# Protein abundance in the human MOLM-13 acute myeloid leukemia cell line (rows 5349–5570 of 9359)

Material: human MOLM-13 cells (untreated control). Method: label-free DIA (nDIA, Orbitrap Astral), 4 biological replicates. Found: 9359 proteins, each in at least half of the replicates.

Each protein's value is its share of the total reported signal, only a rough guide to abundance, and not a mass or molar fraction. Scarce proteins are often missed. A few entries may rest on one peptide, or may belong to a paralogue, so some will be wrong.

| gene name | protein name | abundance (ppm) | seen in |
| --- | --- | --- | --- |
| NSMCE4A | Non-structural maintenance of chromosomes element 4 homolog A | 15 | 4/4 |
| UBIAD1 | UbiA prenyltransferase domain-containing protein 1 | 15 | 4/4 |
| TAF10 | Transcription initiation factor TFIID subunit 10 | 15 | 4/4 |
| ERF | ETS domain-containing transcription factor ERF | 15 | 4/4 |
| USP13 | Ubiquitin carboxyl-terminal hydrolase 13 | 15 | 4/4 |
| NANP | N-acylneuraminate-9-phosphatase | 15 | 4/4 |
| TOGARAM2 | TOG array regulator of axonemal microtubules protein 2 | 15 | 4/4 |
| ZNF687 | Zinc finger protein 687 | 15 | 4/4 |
| ZEB2 | Zinc finger E-box-binding homeobox 2 | 15 | 4/4 |
| BICD1 | Protein bicaudal D homolog 1 | 15 | 4/4 |
| RILPL2 | RILP-like protein 2 | 15 | 4/4 |
| THBS1 | Thrombospondin-1 | 15 | 4/4 |
| MAST2 | Microtubule-associated serine/threonine-protein kinase 2 | 15 | 4/4 |
| EVC2 | Limbin | 15 | 4/4 |
| SOWAHD | Ankyrin repeat domain-containing protein SOWAHD | 15 | 4/4 |
| APBB1IP | Amyloid beta A4 precursor protein-binding family B member 1-interacting protein | 15 | 4/4 |
| ATXN7L3B | Ataxin-7-like protein 3B | 15 | 4/4 |
| ORC1 | Origin recognition complex subunit 1 | 15 | 4/4 |
| DPH6 | Diphthine--ammonia ligase | 15 | 4/4 |
| KIAA1191 | Putative monooxygenase p33MONOX | 15 | 4/4 |
| PIK3CG | Phosphatidylinositol 4,5-bisphosphate 3-kinase catalytic subunit gamma isoform | 15 | 4/4 |
| CHD2 | Chromodomain-helicase-DNA-binding protein 2 | 15 | 4/4 |
| CCNT1 | Cyclin-T1 | 15 | 4/4 |
| RB1CC1 | RB1-inducible coiled-coil protein 1 | 15 | 4/4 |
| PPOX | Protoporphyrinogen oxidase | 15 | 4/4 |
| MCUR1 | Mitochondrial calcium uniporter regulator 1 | 15 | 4/4 |
| PPP1R21 | Protein phosphatase 1 regulatory subunit 21 | 15 | 4/4 |
| CLK3 | Dual specificity protein kinase CLK3 | 15 | 4/4 |
| PFKFB3 | 6-phosphofructo-2-kinase/fructose-2,6-bisphosphatase 3 | 15 | 4/4 |
| RNF25 | E3 ubiquitin-protein ligase RNF25 | 15 | 4/4 |
| PRDM10 | PR domain zinc finger protein 10 | 15 | 4/4 |
| TRIM5 | Tripartite motif-containing protein 5 | 15 | 4/4 |
| KANSL1 | KAT8 regulatory NSL complex subunit 1 | 15 | 4/4 |
| VPS37B | Vacuolar protein sorting-associated protein 37B | 15 | 4/4 |
| NDUFB7 | NADH dehydrogenase [ubiquinone] 1 beta subcomplex subunit 7 | 15 | 4/4 |
| SUSD1 | Sushi domain-containing protein 1 | 15 | 4/4 |
| CETN2 | Centrin-2 | 15 | 4/4 |
| PPP1R3D | Protein phosphatase 1 regulatory subunit 3D | 15 | 4/4 |
| KSR1 | Kinase suppressor of Ras 1 | 15 | 4/4 |
| TMEM259 | Membralin | 15 | 4/4 |
| MSANTD2 | Myb/SANT-like DNA-binding domain-containing protein 2 | 15 | 4/4 |
| ASPM | Abnormal spindle-like microcephaly-associated protein | 15 | 4/4 |
| XXYLT1 | Xyloside xylosyltransferase 1 | 15 | 4/4 |
| MED11 | Mediator of RNA polymerase II transcription subunit 11 | 15 | 4/4 |
| COPRS | Coordinator of PRMT5 and differentiation stimulator | 15 | 4/4 |
| SASH1 | SAM and SH3 domain-containing protein 1 | 14 | 4/4 |
| THTPA | Thiamine-triphosphatase | 14 | 4/4 |
| PIP5K1A | Phosphatidylinositol 4-phosphate 5-kinase type-1 alpha | 14 | 4/4 |
| B3GALT6 | Beta-1,3-galactosyltransferase 6 | 14 | 4/4 |
| LSP1 | Lymphocyte-specific protein 1 | 14 | 4/4 |
| RBCK1 | RanBP-type and C3HC4-type zinc finger-containing protein 1 | 14 | 4/4 |
| MGRN1 | E3 ubiquitin-protein ligase MGRN1 | 14 | 4/4 |
| ITCH | E3 ubiquitin-protein ligase Itchy homolog | 14 | 4/4 |
| TNFAIP2 | Tumor necrosis factor alpha-induced protein 2 | 14 | 4/4 |
| MRPL52 | Large ribosomal subunit protein mL52 | 14 | 4/4 |
| TNS2 | Tensin-2 | 14 | 3/4 |
| DCAF11 | DDB1- and CUL4-associated factor 11 | 14 | 4/4 |
| MPC1 | Mitochondrial pyruvate carrier 1 | 14 | 4/4 |
| GGA3 | ADP-ribosylation factor-binding protein GGA3 | 14 | 4/4 |
| PCGF6 | Polycomb group RING finger protein 6 | 14 | 4/4 |
| RERE | Arginine-glutamic acid dipeptide repeats protein | 14 | 4/4 |
| DGAT1 | Diacylglycerol O-acyltransferase 1 | 14 | 4/4 |
| AIDA | Axin interactor, dorsalization-associated protein | 14 | 4/4 |
| TMEM222 | Transmembrane protein 222 | 14 | 4/4 |
| PLA2G15 | Lysosomal phospholipase A and acyltransferase | 14 | 4/4 |
| METTL17 | Ribosome assembly protein METTL17, mitochondrial | 14 | 4/4 |
| FGD4 | FYVE, RhoGEF and PH domain-containing protein 4 | 14 | 4/4 |
| TSR3 | 18S rRNA aminocarboxypropyltransferase | 14 | 4/4 |
| MED22 | Mediator of RNA polymerase II transcription subunit 22 | 14 | 4/4 |
| PANK1 | Pantothenate kinase 1 | 14 | 4/4 |
| PEX16 | Peroxisomal membrane protein PEX16 | 14 | 4/4 |
| LINGO3 | Leucine-rich repeat and immunoglobulin-like domain-containing nogo receptor-interacting protein 3 | 14 | 4/4 |
| PAG1 | Phosphoprotein associated with glycosphingolipid-enriched microdomains 1 | 14 | 4/4 |
| MAX | Protein max | 14 | 4/4 |
| SLC25A52 | Mitochondrial nicotinamide adenine dinucleotide transporter SLC25A52 | 14 | 4/4 |
| NT5DC3 | 5'-nucleotidase domain-containing protein 3 | 14 | 4/4 |
| MALT1 | Mucosa-associated lymphoid tissue lymphoma translocation protein 1 | 14 | 4/4 |
| CARD16 | Caspase recruitment domain-containing protein 16 | 14 | 4/4 |
| GON4L | GON-4-like protein | 14 | 4/4 |
| DVL2 | Segment polarity protein dishevelled homolog DVL-2 | 14 | 4/4 |
| MED8 | Mediator of RNA polymerase II transcription subunit 8 | 14 | 4/4 |
| PARS2 | Probable proline--tRNA ligase, mitochondrial | 14 | 4/4 |
| SLMAP | Sarcolemmal membrane-associated protein | 14 | 4/4 |
| S100A9 | Protein S100-A9 | 14 | 4/4 |
| SMIM26 | Small integral membrane protein 26 | 14 | 4/4 |
| SPPL2A | Signal peptide peptidase-like 2A | 14 | 4/4 |
| MKNK1 | MAP kinase-interacting serine/threonine-protein kinase 1 | 14 | 4/4 |
| AP1S3 | AP-1 complex subunit sigma-3 | 14 | 4/4 |
| PHF10 | PHD finger protein 10 | 14 | 4/4 |
| SLC2A3 | Solute carrier family 2, facilitated glucose transporter member 3 | 14 | 4/4 |
| SLC35F2 | Solute carrier family 35 member F2 | 14 | 4/4 |
| STK38L | Serine/threonine-protein kinase 38-like | 14 | 4/4 |
| SLC35A2 | UDP-galactose translocator | 14 | 4/4 |
| DHTKD1 | 2-oxoadipate dehydrogenase complex component E1 | 14 | 4/4 |
| ATAD5 | ATPase family AAA domain-containing protein 5 | 14 | 4/4 |
| CD46 | Membrane cofactor protein | 14 | 4/4 |
| AURKAIP1 | Small ribosomal subunit protein mS38 | 14 | 4/4 |
| OIP5 | Protein Mis18-beta | 14 | 4/4 |
| PARL | Presenilin-associated rhomboid-like protein, mitochondrial | 14 | 4/4 |
| SLC38A10 | Solute carrier family 38 member 10 | 14 | 4/4 |
| FAR2 | Fatty acyl-CoA reductase 2 | 14 | 4/4 |
| UEVLD | Ubiquitin-conjugating enzyme E2 variant 3 | 14 | 4/4 |
| ATP13A3 | Polyamine-transporting ATPase 13A3 | 14 | 4/4 |
| GLT8D1 | Glycosyltransferase 8 domain-containing protein 1 | 14 | 4/4 |
| HDAC7 | Histone deacetylase 7 | 14 | 4/4 |
| SIRT3 | NAD-dependent protein deacetylase sirtuin-3, mitochondrial | 14 | 4/4 |
| TRAPPC13 | Trafficking protein particle complex subunit 13 | 14 | 4/4 |
| VPS13B | Intermembrane lipid transfer protein VPS13B | 14 | 4/4 |
| ITM2B | Integral membrane protein 2B | 14 | 4/4 |
| PPP3CC | Serine/threonine-protein phosphatase 2B catalytic subunit gamma isoform | 14 | 4/4 |
| AFDN | Afadin | 14 | 4/4 |
| RNF123 | E3 ubiquitin-protein ligase RNF123 | 14 | 4/4 |
| RNF170 | E3 ubiquitin-protein ligase RNF170 | 14 | 4/4 |
| RFTN1 | Raftlin | 14 | 4/4 |
| JTB | Protein JTB | 14 | 4/4 |
| GBP5 | Guanylate-binding protein 5 | 14 | 4/4 |
| ABCB8 | Mitochondrial potassium channel ATP-binding subunit | 14 | 4/4 |
| PDZD11 | PDZ domain-containing protein 11 | 14 | 4/4 |
| NR2C2 | Nuclear receptor subfamily 2 group C member 2 | 14 | 4/4 |
| TBP | TATA-box-binding protein | 14 | 4/4 |
| LIN54 | Protein lin-54 homolog | 14 | 4/4 |
| EMB | Embigin | 14 | 4/4 |
| NR3C1 | Glucocorticoid receptor | 14 | 4/4 |
| CHEK2 | Serine/threonine-protein kinase Chk2 | 14 | 4/4 |
| AP4S1 | AP-4 complex subunit sigma-1 | 14 | 4/4 |
| CWC25 | Pre-mRNA-splicing factor CWC25 homolog | 14 | 4/4 |
| RECQL5 | ATP-dependent DNA helicase Q5 | 14 | 4/4 |
| COL23A1 | Collagen alpha-1(XXIII) chain | 14 | 4/4 |
| NDOR1 | NADPH-dependent diflavin oxidoreductase 1 | 14 | 4/4 |
| ZDHHC20 | Palmitoyltransferase ZDHHC20 | 14 | 4/4 |
| FPGT | Fucose-1-phosphate guanylyltransferase | 14 | 4/4 |
| KNL1 | Outer kinetochore KNL1 complex subunit KNL1 | 14 | 4/4 |
| HMGN5 | High mobility group nucleosome-binding domain-containing protein 5 | 14 | 4/4 |
| PSTPIP2 | Proline-serine-threonine phosphatase-interacting protein 2 | 14 | 4/4 |
| LIMD1 | LIM domain-containing protein 1 | 14 | 4/4 |
| CEP41 | Centrosomal protein of 41 kDa | 14 | 4/4 |
| GTSE1 | G2 and S phase-expressed protein 1 | 14 | 4/4 |
| COX19 | Cytochrome c oxidase assembly protein COX19 | 14 | 4/4 |
| MAP7D3 | MAP7 domain-containing protein 3 | 14 | 4/4 |
| USP25 | Ubiquitin carboxyl-terminal hydrolase 25 | 14 | 4/4 |
| CCDC150 | Coiled-coil domain-containing protein 150 | 14 | 4/4 |
| KMT2D | Histone-lysine N-methyltransferase 2D | 14 | 4/4 |
| MAPK8 | Mitogen-activated protein kinase 8 | 14 | 4/4 |
| PASK | PAS domain-containing serine/threonine-protein kinase | 14 | 4/4 |
| AIG1 | Androgen-induced gene 1 protein | 14 | 4/4 |
| RPL39L | Ribosomal protein eL39-like 2 | 14 | 4/4 |
| ZBTB8OS | Protein archease | 14 | 4/4 |
| CEBPD | CCAAT/enhancer-binding protein delta | 14 | 4/4 |
| PTPRE | Receptor-type tyrosine-protein phosphatase epsilon | 14 | 4/4 |
| RAPGEF1 | Rap guanine nucleotide exchange factor 1 | 14 | 4/4 |
| GOLGA4 | Golgin subfamily A member 4 | 14 | 4/4 |
| POLG | DNA polymerase subunit gamma-1 | 14 | 4/4 |
| TMEM68 | DGAT1/2-independent enzyme synthesizing storage lipids | 14 | 4/4 |
| BLOC1S5 | Biogenesis of lysosome-related organelles complex 1 subunit 5 | 14 | 4/4 |
| KCTD12 | BTB/POZ domain-containing protein KCTD12 | 14 | 4/4 |
| SLC5A6 | Sodium-dependent multivitamin transporter | 14 | 4/4 |
| LAPTM4B | Lysosomal-associated transmembrane protein 4B | 14 | 4/4 |
| TLK2 | Serine/threonine-protein kinase tousled-like 2 | 14 | 4/4 |
| ZFAND6 | AN1-type zinc finger protein 6 | 14 | 4/4 |
| COQ7 | NADPH-dependent 3-demethoxyubiquinone 3-hydroxylase, mitochondrial | 14 | 4/4 |
| ERCC4 | DNA repair endonuclease XPF | 14 | 4/4 |
| SERF2 | Small EDRK-rich factor 2 | 14 | 4/4 |
| GMEB1 | Glucocorticoid modulatory element-binding protein 1 | 14 | 4/4 |
| CD59 | CD59 glycoprotein | 14 | 4/4 |
| DOCK6 | Dedicator of cytokinesis protein 6 | 14 | 4/4 |
| RAP1GAP | Rap1 GTPase-activating protein 1 | 14 | 4/4 |
| BCL2 | Apoptosis regulator Bcl-2 | 14 | 4/4 |
| CNTRL | Centriolin | 14 | 4/4 |
| ARK2N | Protein ARK2N | 14 | 4/4 |
| RIC8B | Chaperone Ric-8B | 14 | 4/4 |
| NCOR2 | Nuclear receptor corepressor 2 | 14 | 4/4 |
| AKR1C3 | Aldo-keto reductase family 1 member C3 | 14 | 4/4 |
| ICAM2 | Intercellular adhesion molecule 2 | 14 | 4/4 |
| JUNB | Transcription factor JunB | 14 | 4/4 |
| CYHR1 | Cysteine and histidine-rich protein 1 | 14 | 4/4 |
| KIAA0319L | Dyslexia-associated protein KIAA0319-like protein | 14 | 4/4 |
| NCAM2 | Neural cell adhesion molecule 2 | 14 | 4/4 |
| SPG11 | Spatacsin | 14 | 4/4 |
| PREPL | Prolyl endopeptidase-like | 14 | 4/4 |
| CD53 | Leukocyte surface antigen CD53 | 14 | 4/4 |
| SNIP1 | Smad nuclear-interacting protein 1 | 14 | 4/4 |
| TTC13 | Tetratricopeptide repeat protein 13 | 14 | 4/4 |
| CYB561D2 | Transmembrane reductase CYB561D2 | 14 | 4/4 |
| MAPK15 | Mitogen-activated protein kinase 15 | 14 | 4/4 |
| BORCS7 | BLOC-1-related complex subunit 7 | 14 | 4/4 |
| CAMSAP1 | Calmodulin-regulated spectrin-associated protein 1 | 14 | 4/4 |
| TMEM179B | Transmembrane protein 179B | 14 | 4/4 |
| PPT2 | Lysosomal thioesterase PPT2 | 14 | 4/4 |
| CHCHD10 | Coiled-coil-helix-coiled-coil-helix domain-containing protein 10, mitochondrial | 14 | 4/4 |
| PISD | Phosphatidylserine decarboxylase proenzyme, mitochondrial | 14 | 4/4 |
| RNF149 | E3 ubiquitin-protein ligase RNF149 | 14 | 4/4 |
| NFE2 | Transcription factor NF-E2 45 kDa subunit | 14 | 4/4 |
| KCTD9 | BTB/POZ domain-containing protein KCTD9 | 14 | 4/4 |
| TRIM4 | E3 ubiquitin-protein ligase TRIM4 | 14 | 4/4 |
| ARRB2 | Beta-arrestin-2 | 14 | 4/4 |
| MPHOSPH6 | M-phase phosphoprotein 6 | 14 | 4/4 |
| PIP4K2C | Phosphatidylinositol 5-phosphate 4-kinase type-2 gamma | 13 | 4/4 |
| MARK3 | MAP/microtubule affinity-regulating kinase 3 | 13 | 4/4 |
| PAXIP1 | PAX-interacting protein 1 | 13 | 4/4 |
| EEF1AKMT1 | EEF1A lysine methyltransferase 1 | 13 | 4/4 |
| TMEM41B | Transmembrane protein 41B | 13 | 4/4 |
| FDX1 | Adrenodoxin, mitochondrial | 13 | 4/4 |
| CCDC88A | Girdin | 13 | 4/4 |
| ABHD5 | 1-acylglycerol-3-phosphate O-acyltransferase ABHD5 | 13 | 4/4 |
| TCF20 | Transcription factor 20 | 13 | 4/4 |
| SUV39H1 | Histone-lysine N-methyltransferase SUV39H1 | 13 | 4/4 |
| AGO3 | Protein argonaute-3 | 13 | 4/4 |
| KDM2B | Lysine-specific demethylase 2B | 13 | 4/4 |
| MND1 | Meiotic nuclear division protein 1 homolog | 13 | 4/4 |
| SGTB | Small glutamine-rich tetratricopeptide repeat-containing protein beta | 13 | 4/4 |
| CCDC90B | Coiled-coil domain-containing protein 90B, mitochondrial | 13 | 4/4 |
| BCAS3 | BCAS3 microtubule associated cell migration factor | 13 | 4/4 |
| MCL1 | Induced myeloid leukemia cell differentiation protein Mcl-1 | 13 | 4/4 |
| ANAPC10 | Anaphase-promoting complex subunit 10 | 13 | 4/4 |
| KCTD15 | BTB/POZ domain-containing protein KCTD15 | 13 | 4/4 |
| SZT2 | KICSTOR complex protein SZT2 | 13 | 4/4 |
| TAF8 | Transcription initiation factor TFIID subunit 8 | 13 | 4/4 |
| DCAF16 | DDB1- and CUL4-associated factor 16 | 13 | 4/4 |
| CFL2 | Cofilin-2 | 13 | 4/4 |
| USP32 | Ubiquitin carboxyl-terminal hydrolase 32 | 13 | 4/4 |
| RICTOR | Rapamycin-insensitive companion of mTOR | 13 | 4/4 |
| NCS1 | Neuronal calcium sensor 1 | 13 | 4/4 |